# TG 16:1_34:3

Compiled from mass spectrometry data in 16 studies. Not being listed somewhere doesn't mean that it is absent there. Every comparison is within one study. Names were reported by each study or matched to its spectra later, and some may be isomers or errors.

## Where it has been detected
* blood plasma (Homo sapiens): 4 studies
* liver (Mus musculus): 2 studies
* melanoma xenograft tumor (Homo sapiens with Mus musculus): 1 study
* blood serum (Homo sapiens): 1 study
* umbilical cord blood plasma (Homo sapiens): 1 study
* MCF-7 cells (Homo sapiens): 1 study
* T-47D cells (Homo sapiens): 1 study
* A549 cells (Homo sapiens): 1 study
* T3M4 cells (Homo sapiens): 1 study
* liver tumor (Mus musculus): 1 study
* blood plasma (Mus musculus): 1 study
* white adipose tissue (Myotis lucifugus): 1 study
* liver (Rattus norvegicus): 1 study

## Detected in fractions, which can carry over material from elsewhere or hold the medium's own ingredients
* SH-SY5Y cells, endolysosomes (Homo sapiens): 1 study

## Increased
* doxycycline vs no doxycycline, luciferase construct [human A549 lung cancer cells with doxycycline-inducible NRF2 shRNA and rescue construct]: 1.5× (n=4)
* TLR2 ligand (48 h) vs no ligand, both preloaded with acetylated LDL [bone marrow-derived macrophages from male C57BL/6J mice]: 2.2× (n=4)
* TLR3 ligand (48 h) vs no ligand, both preloaded with acetylated LDL [bone marrow-derived macrophages from male C57BL/6J mice]: 7.1× (n=4)
* TLR4 ligand (48 h) vs no ligand, both preloaded with acetylated LDL [bone marrow-derived macrophages from male C57BL/6J mice]: 41× (n=4)
* TLR7 ligand (48 h) vs no ligand, both preloaded with acetylated LDL [bone marrow-derived macrophages from male C57BL/6J mice]: 25× (n=4)
* TLR9 ligand (48 h) vs no ligand, both preloaded with acetylated LDL [bone marrow-derived macrophages from male C57BL/6J mice]: 4.4× (n=4)
* high fat diet vs control diet, both PBS injected [liver of adult male C57BL/6N mice]: 3× (n=4)
* giredestrant plus palbociclib (7 days) vs DMSO [human MCF-7 breast cancer cells]: 2.4× (n=4)

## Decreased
* LCT-MCT ketogenic diet vs control diet [plasma of mice bearing A375 human melanoma xenografts]: 1.6× (n=10)